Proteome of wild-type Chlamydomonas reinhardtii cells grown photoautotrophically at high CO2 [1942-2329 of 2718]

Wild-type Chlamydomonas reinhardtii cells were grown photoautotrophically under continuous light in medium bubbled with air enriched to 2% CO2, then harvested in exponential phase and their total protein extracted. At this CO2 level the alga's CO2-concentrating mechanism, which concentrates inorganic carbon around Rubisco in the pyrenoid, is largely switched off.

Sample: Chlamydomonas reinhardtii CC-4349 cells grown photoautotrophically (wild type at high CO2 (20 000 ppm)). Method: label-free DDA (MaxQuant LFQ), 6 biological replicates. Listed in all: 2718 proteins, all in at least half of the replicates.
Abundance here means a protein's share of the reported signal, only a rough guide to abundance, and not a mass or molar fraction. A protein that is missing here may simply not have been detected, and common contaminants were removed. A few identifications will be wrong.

Rank	Gene name	Protein	Amount (ppm)	Found in
1942	CHLRE_16g658075v5	Nudix hydrolase domain-containing protein	39	3/6
1943	CHLRE_06g271700v5	Peptidase M20 dimerisation domain-containing protein	39	6/6
1944	CHLRE_12g528950v5	PUM-HD domain-containing protein	39	6/6
1945	CHLRE_14g610501v5	Uncharacterized protein	39	5/6
1946	CHLRE_17g744147v5	Uncharacterized protein	39	6/6
1947	CHLRE_13g591400v5	pantothenate kinase	39	5/6
1948	CHLRE_14g632000v5	GrpE protein homolog	38	5/6
1949	CHLRE_12g542950v5	Nucleoporin Nup54 alpha-helical domain-containing protein	38	6/6
1950	CHLRE_15g636300v5	CAP-Gly domain-containing protein	38	3/6
1951	CHLRE_01g032700v5	Uncharacterized protein	38	4/6
1952	CHLRE_12g530850v5	Uncharacterized protein	38	6/6
1953	CHLRE_13g561850v5	Carbohydrate kinase PfkB domain-containing protein	38	6/6
1954	CHLRE_13g565750v5	Tr-type G domain-containing protein	38	6/6
1955	CHLRE_02g082300v5	Ribosomal RNA-processing protein 14/surfeit locus protein 6 C-terminal domain-containing protein	38	6/6
1956	CHLRE_13g562550v5	NADPH:adrenodoxin oxidoreductase, mitochondrial	38	6/6
1957	CHLRE_12g535350v5	Uncharacterized protein	38	3/6
1958	CHLRE_01g037400v5	peptidylprolyl isomerase	38	5/6
1959	CHLRE_06g250300v5	Cytoplasmic dynein 2 heavy chain 1	38	6/6
1960	CHLRE_12g525150v5	Uncharacterized protein	38	6/6
1961	CHLRE_03g204950v5	SAP domain-containing protein	38	5/6
1962	CHLRE_01g036850v5	Proline dehydrogenase	38	6/6
1963	CHLRE_10g465850v5	Pan3 C-terminal knob domain-containing protein	38	6/6
1964	CHLRE_03g171950v5	phosphoenolpyruvate carboxylase	38	6/6
1965	CHLRE_05g238322v5	tryptophan--tRNA ligase	38	6/6
1966	CHLRE_09g416700v5	O-methyltransferase	38	6/6
1967	CHLRE_16g659150v5	RRM domain-containing protein	38	6/6
1968	CHLRE_09g390282v5	Uncharacterized protein	38	5/6
1969	CHLRE_12g541777v5	SET domain-containing protein	37	6/6
1970	CHLRE_17g706950v5	Uncharacterized protein	37	5/6
1971	CHLRE_05g243451v5	Maf-like protein	37	5/6
1972	CreCp.g802271_4532.1.p		37	3/6
1973	Cre03.g800415_4532.1.p		37	5/6
1974	CHLRE_01g012350v5	Uncharacterized protein	37	6/6
1975	CHLRE_01g026900v5	FAD-binding domain-containing protein	37	6/6
1976	CHLRE_09g392655v5	C2 NT-type domain-containing protein	37	6/6
1977	CreCp.g802305_4532.1.p		37	6/6
1978	CHLRE_08g363700v5	Uncharacterized protein	37	5/6
1979	CHLRE_03g159650v5	Elongation factor Tu, chloroplastic	37	6/6
1980	CHLRE_12g524200v5	Signal peptidase complex subunit 2	37	4/6
1981	CHLRE_17g705550v5	THO complex subunit 5	37	6/6
1982	CHLRE_09g403145v5	Uncharacterized protein	37	4/6
1983	CHLRE_08g368700v5	SET domain-containing protein	37	6/6
1984	CHLRE_02g095650v5	FAD-binding domain-containing protein	37	6/6
1985	CHLRE_03g199423v5	Dihydroorotate dehydrogenase (quinone), mitochondrial	37	5/6
1986	CreCp.g802306_4532.1.p		37	6/6
1987	CHLRE_01g028350v5	Uncharacterized protein	37	5/6
1988	CHLRE_12g555500v5	Nicotinate-nucleotide--dimethylbenzimidazole phosphoribosyltransferase	36	6/6
1989	CHLRE_11g467524v5	Uridine diphosphate glucose pyrophosphatase NUDT14	36	5/6
1990	CHLRE_08g374800v5	tRNA (guanine-N(7)-)-methyltransferase non-catalytic subunit	36	6/6
1991	CHLRE_07g352400v5	Inositol polyphosphate-related phosphatase domain-containing protein	36	5/6
1992	CHLRE_16g685573v5	Uncharacterized protein	36	4/6
1993	CHLRE_12g508550v5	3-methyl-2-oxobutanoate hydroxymethyltransferase	36	5/6
1994	CHLRE_13g587100v5	Uncharacterized protein	36	5/6
1995	CHLRE_03g208100v5	RNB domain-containing protein	36	6/6
1996	CHLRE_09g399812v5	Uncharacterized protein	36	6/6
1997	CHLRE_01g055400v5	Srp40 C-terminal domain-containing protein	36	6/6
1998	CHLRE_09g395880v5	Uncharacterized protein	36	5/6
1999	CHLRE_06g264550v5	Uncharacterized protein	36	5/6
2000	CHLRE_12g498050v5	Cleavage and polyadenylation specificity factor	36	6/6
2001	CHLRE_17g735350v5	Uncharacterized protein	36	5/6
2002	CHLRE_07g326250v5	Uncharacterized protein	36	4/6
2003	CHLRE_01g010848v5	Pyridoxal phosphate homeostasis protein	36	6/6
2004	CHLRE_12g492950v5	Ribonucleoside-diphosphate reductase	36	4/6
2005	ARSA2	ATPase ARSA2	36	5/6
2006	CHLRE_16g684150v5	DUF7880 domain-containing protein	36	6/6
2007	CHLRE_10g459400v5	Uncharacterized protein	36	4/6
2008	CHLRE_02g144500v5	K Homology domain-containing protein	35	6/6
2009	CHLRE_01g028101v5	Uncharacterized protein	35	5/6
2010	CHLRE_02g112750v5	SBP-type domain-containing protein	35	5/6
2011	CHLRE_07g335700v5	Uncharacterized protein	35	5/6
2012	Cre12.g494400_4532.1.p		35	6/6
2013	CHLRE_01g046850v5	E2 ubiquitin-conjugating enzyme	35	5/6
2014	CHLRE_10g419550v5	Cyclic phosphodiesterase	35	5/6
2015	Cre10.g465250_4532.1.p		35	6/6
2016	CHLRE_11g476650v5	pullulanase	35	5/6
2017	CHLRE_07g325722v5	DEK-C domain-containing protein	35	6/6
2018	CHLRE_09g416850v5	Rhodanese domain-containing protein	35	6/6
2019	Cre13.g592500_4532.1.p		35	4/6
2020	CHLRE_12g553700v5	DSBA-like thioredoxin domain-containing protein	35	4/6
2021	CHLRE_07g338000v5	DNA replication licensing factor MCM2	35	6/6
2022	CHLRE_16g668150v5	Flagellar associated protein	35	5/6
2023	CHLRE_16g649400v5	PUA domain-containing protein	35	6/6
2024	CHLRE_12g545177v5	Ribosome-recycling factor, chloroplastic	35	5/6
2025	CHLRE_12g513600v5	Protein SGT1 homolog	35	5/6
2026	CHLRE_13g582350v5	Ubiquitin-like modifier-activating enzyme 5	35	5/6
2027	CHLRE_09g388850v5	Calcium-transporting ATPase	35	4/6
2028	CHLRE_18g748447v5	NIF system FeS cluster assembly NifU C-terminal domain-containing protein	35	5/6
2029	CHLRE_17g726000v5	tRNA nucleotidyltransferase/poly(A) polymerase RNA and SrmB- binding domain-containing protein	35	6/6
2030	CHLRE_10g443650v5	TUG ubiquitin-like domain-containing protein	34	6/6
2031	CHLRE_12g492700v5	FAS1 domain-containing protein	34	5/6
2032	CHLRE_02g107400v5	Uncharacterized protein	34	6/6
2033	CHLRE_10g447300v5	Uncharacterized protein	34	6/6
2034	CHLRE_05g242858v5	Uncharacterized protein	34	6/6
2035	CHLRE_01g003550v5	Rhodanese domain-containing protein	34	4/6
2036	CHLRE_14g625450v5	MPBQ/MBSQ family SAM-binding methyltransferase profile domain-containing protein	34	3/6
2037	CHLRE_06g260350v5	J domain-containing protein	34	5/6
2038	CHLRE_06g265100v5	ABC transporter domain-containing protein	34	6/6
2039	Cre16.g801958_4532.1.p		34	5/6
2040	CHLRE_16g695450v5	RRM domain-containing protein	34	4/6
2041	CHLRE_12g551050v5	Nucleoplasmin-like domain-containing protein	34	4/6
2042	CHLRE_09g394621v5	CBM20 domain-containing protein	34	5/6
2043	CHLRE_06g261500v5	GST N-terminal domain-containing protein	34	4/6
2044	CHLRE_16g678851v5	PsbP C-terminal domain-containing protein	34	6/6
2045	CHLRE_13g576650v5	Phosphoribosyl-AMP cyclohydrolase domain-containing protein	34	3/6
2046	CHLRE_10g428650v5	Uncharacterized protein	34	6/6
2047	CHLRE_16g665200v5	Uncharacterized protein	34	5/6
2048	CHLRE_02g109550v5	Homoserine dehydrogenase	34	4/6
2049	CHLRE_03g168900v5	Flavin-containing monooxygenase	33	5/6
2050	CHLRE_16g662300v5	Sm domain-containing protein	33	5/6
2051	CHLRE_01g025450v5	Dynein regulatory complex protein 9	33	5/6
2052	Cre10.g455850_4532.1.p		33	5/6
2053	CHLRE_02g117250v5	Glycoside hydrolase family 42 N-terminal domain-containing protein	33	5/6
2054	CHLRE_01g045100v5	Uncharacterized protein	33	3/6
2055	CHLRE_16g672397v5	protein-serine/threonine phosphatase	33	6/6
2056	CHLRE_01g004000v5	Uncharacterized protein	33	6/6
2057	CHLRE_04g212500v5	DUF1995 domain-containing protein	33	6/6
2058	CHLRE_07g325762v5	ATPase AAA-type core domain-containing protein	33	6/6
2059	Cre14.g801603_4532.2.p		33	5/6
2060	CHLRE_12g495250v5	Uncharacterized protein	33	6/6
2061	CHLRE_17g710100v5	Ribosome biogenesis protein WDR12 homolog	33	4/6
2062	CHLRE_12g526850v5	RNA helicase	33	6/6
2063	CHLRE_09g388400v5	Uncharacterized protein	33	4/6
2064	Cre12.g546550_4532.2.p		33	3/6
2065	CHLRE_06g278202v5	Inositol-1-monophosphatase	33	6/6
2066	Cre06.g800716_4532.1.p		33	5/6
2067	CHLRE_12g496750v5	NADH:ubiquinone oxidoreductase subunit 8	33	5/6
2068	CHLRE_05g234100v5	Cytochrome P450	33	5/6
2069	CHLRE_16g689050v5	Acyl-coenzyme A oxidase	33	6/6
2070	CHLRE_06g291550v5	Uncharacterized protein	33	4/6
2071	CHLRE_07g353700v5	Uncharacterized protein	33	6/6
2072	CHLRE_06g251150v5	Uncharacterized protein	33	4/6
2073	CHLRE_12g553678v5	Uncharacterized protein	33	3/6
2074	CHLRE_10g447950v5	Uncharacterized protein	33	4/6
2075	CHLRE_09g391652v5	Nucleolar complex protein 2	32	6/6
2076	CHLRE_01g031050v5	Transcription elongation factor SPT5	32	6/6
2077	CHLRE_11g467597v5	ABC transporter domain-containing protein	32	6/6
2078	CHLRE_09g393543v5	Uncharacterized protein	32	5/6
2079	Cre06.g254150_4532.1.p		32	6/6
2080	CHLRE_12g524500v5	Rubisco LSMT substrate-binding domain-containing protein	32	6/6
2081	CHLRE_11g467682v5	Serine hydrolase domain-containing protein	32	5/6
2082	CHLRE_06g278116v5	Cytidyltransferase-like domain-containing protein	32	5/6
2083	CHLRE_16g656250v5	Uncharacterized protein	32	3/6
2084	CHLRE_12g491500v5	NEDD8-activating enzyme E1 catalytic subunit	32	4/6
2085	CHLRE_12g496450v5	S1 motif domain-containing protein	32	6/6
2086	Q39592	Dynein 16 kDa light chain, flagellar outer arm	32	3/6
2087	CHLRE_03g180300v5	Uncharacterized protein	32	5/6
2088	CHLRE_16g671900v5	Peptidyl-prolyl cis-trans isomerase	32	3/6
2089	CHLRE_10g430450v5	ACT domain-containing protein	32	6/6
2090	CHLRE_09g386550v5	Uncharacterized protein	32	3/6
2091	CHLRE_06g307250v5	Uncharacterized protein	32	6/6
2092	CHLRE_12g521750v5	Nucleoporin Nup133/Nup155-like N-terminal domain-containing protein	32	6/6
2093	CHLRE_12g531450v5	Hydroxyproline O-arabinosyltransferase-like domain-containing protein	32	4/6
2094	CHLRE_01g053288v5	RNA 3'-terminal-phosphate cyclase (ATP)	32	6/6
2095	CHLRE_10g437950v5	alpha-mannosidase	32	3/6
2096	CHLRE_02g118750v5	C1q domain-containing protein	32	6/6
2097	CHLRE_03g165700v5	pyruvate decarboxylase	32	6/6
2098	CHLRE_06g270100v5	1,4-alpha-glucan branching enzyme	31	5/6
2099	CHLRE_05g241650v5	acylaminoacyl-peptidase	31	5/6
2100	CHLRE_16g665650v5	Hflx-type G domain-containing protein	31	6/6
2101	CHLRE_14g613350v5	Ubiquitin fusion degradation protein	31	6/6
2102	DRC3	Dynein regulatory complex subunit 3	31	6/6
2103	CHLRE_02g091150v5	COP-II coat subunit	31	5/6
2104	CHLRE_13g590300v5	CYTH domain-containing protein	31	6/6
2105	CHLRE_09g389450v5	RING-type E3 ubiquitin transferase	31	6/6
2106	CHLRE_11g467527v5	sterol 22-desaturase	31	6/6
2107	CHLRE_12g554750v5	Ubiquitin-like domain-containing protein	31	6/6
2108	CHLRE_09g398650v5	Splicing factor Cactin	31	5/6
2109	CHLRE_01g035850v5	COP-II coat subunit	31	6/6
2110	CHLRE_07g347350v5	Uncharacterized protein	31	6/6
2111	Cre23.g802173_4532.5.p		31	3/6
2112	CHLRE_06g300650v5	Uncharacterized protein	31	5/6
2113	CHLRE_06g281050v5	Uncharacterized protein	31	6/6
2114	CHLRE_17g734628v5	Uncharacterized protein	31	5/6
2115	CHLRE_02g086850v5	Uncharacterized protein	31	5/6
2116	CHLRE_12g520350v5	Aldehyde dehydrogenase domain-containing protein	31	5/6
2117	CHLRE_12g549450v5	Fumarylacetoacetase-like C-terminal domain-containing protein	31	6/6
2118	CHLRE_01g034380v5	RanBP2-type domain-containing protein	31	6/6
2119	CHLRE_08g370601v5	Uncharacterized protein	31	6/6
2120	Cre12.g533000_4532.1.p		31	6/6
2121	CHLRE_17g731850v5	2,4-dienoyl-CoA reductase [(3E)-enoyl-CoA-producing]	30	6/6
2122	CHLRE_16g666200v5	non-specific serine/threonine protein kinase	30	6/6
2123	CHLRE_05g232752v5	Uncharacterized protein	30	4/6
2124	CHLRE_17g718950v5	Ribulose bisphosphate carboxylase/oxygenase activase, chloroplastic	30	6/6
2125	CHLRE_01g036950v5	Adenosylcobinamide-GDP ribazoletransferase	30	5/6
2126	CHLRE_16g671000v5	FAD/NAD(P)-binding domain-containing protein	30	6/6
2127	CHLRE_07g341100v5	Uncharacterized protein	30	5/6
2128	CHLRE_12g502250v5	Plastid lipid-associated protein/fibrillin conserved domain-containing protein	30	6/6
2129	CHLRE_03g145107v5	Kinesin-like protein	30	6/6
2130	CHLRE_09g386350v5	Transcription elongation factor	30	6/6
2131	CHLRE_08g383650v5	Nuclear pore complex protein Nup85	30	6/6
2132	CHLRE_06g264050v5	Ysc84 actin-binding domain-containing protein	30	4/6
2133	CHLRE_17g721900v5	Conserved oligomeric Golgi complex subunit 5	30	6/6
2134	CHLRE_06g309050v5	NOT2/NOT3/NOT5 C-terminal domain-containing protein	30	6/6
2135	CHLRE_16g685500v5	Galactose oxidase	30	4/6
2136	CHLRE_14g623800v5	N-acetyltransferase domain-containing protein	30	5/6
2137	CHLRE_01g024950v5	Uncharacterized protein	30	6/6
2138	CHLRE_08g365600v5	thiamine phosphate synthase	30	6/6
2139	CHLRE_08g384200v5	GB1/RHD3-type G domain-containing protein	30	6/6
2140	CHLRE_01g045600v5	non-specific serine/threonine protein kinase	30	6/6
2141	CHLRE_14g618150v5	Uncharacterized protein	30	6/6
2142	CHLRE_09g414850v5	Amine oxidase domain-containing protein	30	6/6
2143	CHLRE_15g639700v5	RAP domain-containing protein	30	3/6
2144	CHLRE_13g562750v5	Uncharacterized protein	29	6/6
2145	CHLRE_11g478128v5	ABC transporter domain-containing protein	29	6/6
2146	Q39580	Dynein 8 kDa light chain, flagellar outer arm	29	4/6
2147	CHLRE_10g453900v5	peptidylprolyl isomerase	29	6/6
2148	CHLRE_17g729200v5	Calcium uniporter protein C-terminal domain-containing protein	29	4/6
2149	CHLRE_01g042550v5	ER membrane protein complex subunit 1	29	4/6
2150	CHLRE_03g190850v5	Uncharacterized protein	29	3/6
2151	CHLRE_05g234665v5	Beta-adaptin appendage C-terminal subdomain domain-containing protein	29	5/6
2152	CHLRE_04g211600v5	non-specific serine/threonine protein kinase	29	6/6
2153	CHLRE_12g540450v5	Uncharacterized protein	29	6/6
2154	CHLRE_02g095121v5	RNA-binding S4 domain-containing protein	29	5/6
2155	CHLRE_16g680900v5	DNA-directed RNA polymerase subunit	29	5/6
2156	CHLRE_03g188500v5	Uncharacterized protein	29	6/6
2157	CHLRE_05g230600v5	UV-B photoreceptor	29	5/6
2158	CHLRE_12g507700v5	THO complex subunit 2	29	5/6
2159	CHLRE_06g279500v5	Uncharacterized protein	29	6/6
2160	CHLRE_05g238900v5	RNA helicase	29	6/6
2161	CHLRE_09g402256v5	Uncharacterized protein	29	5/6
2162	CHLRE_05g244800v5	NADH:ubiquinone oxidoreductase intermediate-associated protein 30 domain-containing protein	29	6/6
2163	CHLRE_13g586350v5	Photolyase/cryptochrome alpha/beta domain-containing protein	29	6/6
2164	CHLRE_17g729450v5	Chloride channel protein	29	5/6
2165	CHLRE_16g659400v5	non-specific serine/threonine protein kinase	29	6/6
2166	CHLRE_18g748397v5	Uncharacterized protein	29	6/6
2167	CHLRE_07g322176v5	DNA-directed RNA polymerase subunit beta	29	6/6
2168	CHLRE_16g691552v5	NADH:ubiquinone reductase (non-electrogenic)	29	6/6
2169	CHLRE_05g247851v5	Granulins domain-containing protein	28	3/6
2170	CHLRE_17g697334v5	VWFA domain-containing protein	28	4/6
2171	CHLRE_01g044650v5	SMP-LTD domain-containing protein	28	6/6
2172	CHLRE_10g420900v5	DEAD-box ATP-dependent RNA helicase 28	28	6/6
2173	CHLRE_14g625802v5	E3 ubiquitin protein ligase	28	5/6
2174	CHLRE_17g721450v5	Uncharacterized protein	28	4/6
2175	CHLRE_12g494000v5	MATH domain-containing protein	28	6/6
2176	CHLRE_03g160200v5	procollagen-proline 4-dioxygenase	28	3/6
2177	CHLRE_09g408464v5	Fe2OG dioxygenase domain-containing protein	28	6/6
2178	CHLRE_11g481900v5	CID domain-containing protein	28	6/6
2179	CHLRE_09g397512v5	Nucleotide exchange factor Fes1 domain-containing protein	28	5/6
2180	CHLRE_12g513500v5	Uncharacterized protein	28	6/6
2181	CHLRE_07g355600v5	Thioredoxin reductase	28	3/6
2182	CHLRE_16g672050v5	NAD(P)-binding domain-containing protein	28	4/6
2183	CHLRE_15g641800v5	Ras-related protein Rab-1	28	4/6
2184	CHLRE_10g428750v5	S1 motif domain-containing protein	28	5/6
2185	CHLRE_03g156150v5	ATP-dependent RNA helicase	28	4/6
2186	CHLRE_08g378250v5	protein-histidine N-methyltransferase	28	3/6
2187	CHLRE_07g328150v5	protein disulfide-isomerase	28	3/6
2188	CHLRE_07g338900v5	RRM domain-containing protein	28	4/6
2189	CHLRE_12g510000v5	Uncharacterized protein	28	5/6
2190	CHLRE_10g436650v5	Uncharacterized protein	28	6/6
2191	CHLRE_01g028500v5	Uncharacterized protein	28	5/6
2192	CHLRE_03g154600v5	Uncharacterized protein	28	4/6
2193	CHLRE_07g332500v5	Glycosyltransferase	28	6/6
2194	CHLRE_10g419950v5	SAM domain-containing protein	28	6/6
2195	CHLRE_12g508350v5	Uncharacterized protein	28	5/6
2196	CHLRE_16g687966v5	SAM domain-containing protein	28	6/6
2197	CHLRE_02g119900v5	Peptidase C1A papain C-terminal domain-containing protein	28	4/6
2198	CHLRE_03g185500v5	Inositol hexakisphosphate and diphosphoinositol-pentakisphosphate kinase	28	3/6
2199	CHLRE_08g358563v5	DEAH-box nuclear pre-mRNA splicing factor	28	6/6
2200	CHLRE_10g428678v5	tRNA uridine 5-carboxymethylaminomethyl modification enzyme C-terminal subdomain domain-containing protein	28	6/6
2201	CHLRE_17g707500v5	Translocase of chloroplast 159/132 membrane anchor domain-containing protein	27	6/6
2202	CHLRE_13g573800v5	Uridine kinase	27	5/6
2203	CHLRE_16g650750v5	EF-hand domain-containing protein	27	6/6
2204	CHLRE_13g581850v5	Protein kinase domain-containing protein	27	6/6
2205	CHLRE_06g278175v5	Uncharacterized protein	27	5/6
2206	CHLRE_11g467785v5	histone deacetylase	27	5/6
2207	CHLRE_13g577500v5	t-SNARE coiled-coil homology domain-containing protein	27	4/6
2208	CHLRE_17g724150v5	Dynamin-related GTPase	27	6/6
2209	CHLRE_17g721600v5	USP domain-containing protein	27	5/6
2210	CHLRE_04g216350v5	NADP-dependent oxidoreductase domain-containing protein	27	5/6
2211	CHLRE_03g176400v5	Protein kinase domain-containing protein	27	5/6
2212	CHLRE_12g507550v5	Uncharacterized protein	27	5/6
2213	CHLRE_01g070567v5	DNA-directed RNA polymerase I subunit rpa49	27	4/6
2214	CHLRE_01g012600v5	phosphoglucomutase (alpha-D-glucose-1,6-bisphosphate-dependent)	27	6/6
2215	CHLRE_10g435550v5	Deoxyhypusine hydroxylase	27	5/6
2216	Cre15.g801786_4532.2.p		27	5/6
2217	CHLRE_07g324000v5	Uncharacterized protein	27	5/6
2218	CHLRE_12g523150v5	Prefoldin subunit 5	27	3/6
2219	CHLRE_05g234651v5	Glucose-6-phosphate 1-epimerase	27	5/6
2220	CHLRE_03g207000v5	Uncharacterized protein	27	4/6
2221	CHLRE_16g671100v5	COP9 signalosome complex subunit 3	27	5/6
2222	CHLRE_01g022500v5	Uncharacterized protein	27	6/6
2223	CHLRE_09g386736v5	Cilia- and flagella-associated protein 44	27	4/6
2224	CHLRE_13g582800v5	ATP-grasp domain-containing protein	27	4/6
2225	CHLRE_03g176550v5	Protein arginine N-methyltransferase	27	5/6
2226	CHLRE_14g625550v5	Flagellar associated protein	27	6/6
2227	CHLRE_07g334100v5	SEC7 domain-containing protein	27	6/6
2228	CHLRE_11g480250v5	Fungal lipase-type domain-containing protein	27	6/6
2229	CHLRE_02g116450v5	Ribulose-phosphate 3-epimerase	27	4/6
2230	CHLRE_06g310100v5	Protein kinase domain-containing protein	27	5/6
2231	CHLRE_13g581900v5	SET domain-containing protein	27	6/6
2232	CHLRE_08g372250v5	ABC transporter domain-containing protein	26	6/6
2233	CHLRE_12g543900v5	protein-tyrosine-phosphatase	26	5/6
2234	CHLRE_12g513700v5	Plastid lipid-associated protein/fibrillin conserved domain-containing protein	26	3/6
2235	CHLRE_12g556100v5	RNA-polymerase II-associated protein 3-like C-terminal domain-containing protein	26	5/6
2236	CHLRE_02g095126v5	4-alpha-glucanotransferase	26	6/6
2237	CHLRE_13g606850v5	Uncharacterized protein	26	5/6
2238	CHLRE_17g702200v5	Uncharacterized protein	26	3/6
2239	CHLRE_09g412750v5	non-specific serine/threonine protein kinase	26	6/6
2240	CHLRE_16g662550v5	Ubiquitin-like domain-containing protein	26	3/6
2241	CHLRE_01g039900v5	ribonuclease Z	26	6/6
2242	CHLRE_10g461950v5	Proteasome subunit beta	26	3/6
2243	CHLRE_16g652100v5	Methionine aminopeptidase 2	26	6/6
2244	CHLRE_14g609030v5	CN hydrolase domain-containing protein	26	4/6
2245	Cre06.g251300_4532.1.p		26	4/6
2246	CHLRE_36g759647v5	Sucrose phosphatase-like domain-containing protein	26	3/6
2247	CHLRE_03g178400v5	Uncharacterized protein	26	4/6
2248	CHLRE_16g692400v5	Uncharacterized protein	26	5/6
2249	CHLRE_17g696850v5	HVA22-like protein	26	5/6
2250	CHLRE_02g105500v5	Peptidase M20 dimerisation domain-containing protein	26	4/6
2251	CHLRE_01g011100v5	Terpene cyclase/mutase family member	26	4/6
2252	CHLRE_08g371650v5	Uncharacterized protein	26	3/6
2253	CHLRE_07g340650v5	ER membrane protein complex subunit 7 beta-sandwich domain-containing protein	25	3/6
2254	CHLRE_12g543100v5	tRNA (adenine(58)-N(1))-methyltransferase non-catalytic subunit TRM6	25	6/6
2255	CHLRE_10g442000v5	Uncharacterized protein	25	6/6
2256	CHLRE_16g673700v5	Bms1-type G domain-containing protein	25	6/6
2257	CHLRE_02g101000v5	Phosphoribulokinase/uridine kinase domain-containing protein	25	4/6
2258	CHLRE_06g251000v5	Uncharacterized protein	25	3/6
2259	CHLRE_03g178650v5	DNA replication licensing factor MCM6	25	3/6
2260	CHLRE_02g073900v5	Uncharacterized protein	25	6/6
2261	CHLRE_12g550700v5	phosphoribosylglycinamide formyltransferase 1	25	3/6
2262	CHLRE_06g295700v5	DNA replication licensing factor MCM3	25	5/6
2263	Cre02.g110950_4532.1.p		25	4/6
2264	CHLRE_17g733950v5	Endonuclease/exonuclease/phosphatase domain-containing protein	25	5/6
2265	CHLRE_16g668600v5	PDZ domain-containing protein	25	4/6
2266	CHLRE_10g456750v5	GST N-terminal domain-containing protein	25	4/6
2267	CHLRE_12g522800v5	Uncharacterized protein	25	6/6
2268	CHLRE_06g305600v5	Alcohol dehydrogenase-like N-terminal domain-containing protein	25	6/6
2269	CHLRE_02g104550v5	Uncharacterized protein	25	5/6
2270	CHLRE_16g685900v5	type I protein arginine methyltransferase	25	5/6
2271	CHLRE_09g386756v5	Methyltransferase FkbM domain-containing protein	25	3/6
2272	CHLRE_12g544752v5	Uncharacterized protein	24	5/6
2273	CHLRE_10g439600v5	Protein ROOT HAIR DEFECTIVE 3 homolog	24	6/6
2274	CHLRE_07g344050v5	U3 small nucleolar RNA-associated protein 13 C-terminal domain-containing protein	24	5/6
2275	CHLRE_07g326100v5	Uncharacterized protein	24	6/6
2276	CHLRE_07g335300v5	3-oxoacyl-[acyl-carrier-protein] synthase	24	3/6
2277	CHLRE_10g420150v5	RAP domain-containing protein	24	3/6
2278	CHLRE_12g487400v5	Defective in cullin neddylation protein	24	3/6
2279	CHLRE_02g095101v5	RRM domain-containing protein	24	5/6
2280	CHLRE_08g365450v5	Uncharacterized protein	24	3/6
2281	CHLRE_16g689700v5	D-isomer specific 2-hydroxyacid dehydrogenase NAD-binding domain-containing protein	24	3/6
2282	CHLRE_04g229000v5	Inositol-pentakisphosphate 2-kinase	24	5/6
2283	CHLRE_06g269650v5	CBM20 domain-containing protein	24	3/6
2284	CHLRE_08g367300v5	Uncharacterized protein	24	4/6
2285	CHLRE_03g205800v5	Uncharacterized protein	24	4/6
2286	CHLRE_02g141626v5	type I protein arginine methyltransferase	24	4/6
2287	CHLRE_08g382950v5	Uncharacterized protein	24	4/6
2288	CHLRE_04g222950v5	Surfeit locus 2	24	4/6
2289	CHLRE_09g390986v5	Aminoacyl-transfer RNA synthetases class-II family profile domain-containing protein	24	6/6
2290	CHLRE_02g107750v5	Coenzyme Q-binding protein COQ10 START domain-containing protein	24	4/6
2291	CHLRE_12g528550v5	Steroid 5-alpha-reductase DET2	24	5/6
2292	Cre02.g092600_4532.1.p		24	3/6
2293	CHLRE_05g248100v5	Uncharacterized protein	24	3/6
2294	CHLRE_02g110400v5	Uncharacterized protein	23	6/6
2295	CHLRE_06g282150v5	molybdopterin molybdotransferase	23	4/6
2296	CHLRE_10g439350v5	Uncharacterized protein	23	4/6
2297	CHLRE_17g732250v5	Uncharacterized protein	23	4/6
2298	CHLRE_01g004900v5	DJ-1/PfpI domain-containing protein	23	4/6
2299	CHLRE_14g615050v5	Ubiquitin-like domain-containing protein	23	3/6
2300	CHLRE_08g380300v5	peptide-methionine (S)-S-oxide reductase	23	3/6
2301	CHLRE_03g210513v5	NADH:flavin oxidoreductase/NADH oxidase N-terminal domain-containing protein	23	5/6
2302	CHLRE_07g316850v5	DNA replication licensing factor MCM4	23	3/6
2303	CHLRE_12g558400v5	Queuine tRNA-ribosyltransferase catalytic subunit 1	23	4/6
2304	CHLRE_07g325600v5	Glutaredoxin domain-containing protein	23	4/6
2305	CHLRE_07g337300v5	Protein kinase domain-containing protein	23	5/6
2306	CHLRE_09g394510v5	CBM20 domain-containing protein	23	4/6
2307	CHLRE_01g052000v5	CobW C-terminal domain-containing protein	23	3/6
2308	CHLRE_12g532450v5	UDP-glucose 6-dehydrogenase	23	6/6
2309	CHLRE_16g667850v5	Deoxyuridine 5'-triphosphate nucleotidohydrolase	23	3/6
2310	CHLRE_03g182800v5	alanine--glyoxylate transaminase	23	4/6
2311	CHLRE_02g112600v5	CBS domain-containing protein	23	4/6
2312	CHLRE_17g711650v5	CS domain-containing protein	23	3/6
2313	CHLRE_11g475900v5	Endonuclease/exonuclease/phosphatase domain-containing protein	23	4/6
2314	CHLRE_02g087150v5	Uncharacterized protein	23	6/6
2315	CHLRE_10g441000v5	TFIIS N-terminal domain-containing protein	23	4/6
2316	CHLRE_09g398350v5	RING-type E3 ubiquitin transferase	23	4/6
2317	CHLRE_02g098150v5	D-ribulose kinase	23	5/6
2318	CHLRE_13g568400v5	AAA+ ATPase domain-containing protein	23	5/6
2319	CHLRE_04g221550v5	Uncharacterized protein	22	5/6
2320	CHLRE_13g578100v5	Uncharacterized protein	22	6/6
2321	CHLRE_02g075150v5	DNA-directed RNA polymerase subunit beta	22	4/6
2322	LC1	Dynein axonemal light chain 1	22	3/6
2323	CHLRE_02g113100v5	Mitochondrial pyruvate carrier	22	3/6
2324	CHLRE_13g604150v5	Uncharacterized protein	22	4/6
2325	IFT172	Intraflagellar transport protein 172	22	4/6
2326	CHLRE_11g468377v5	Uncharacterized protein	22	3/6
2327	CHLRE_17g708100v5	Hypoxanthine phosphoribosyltransferase	22	6/6
2328	CHLRE_02g083550v5	FAD-binding domain-containing protein	22	6/6
2329	CHLRE_12g527450v5	EF-hand domain-containing protein	22	4/6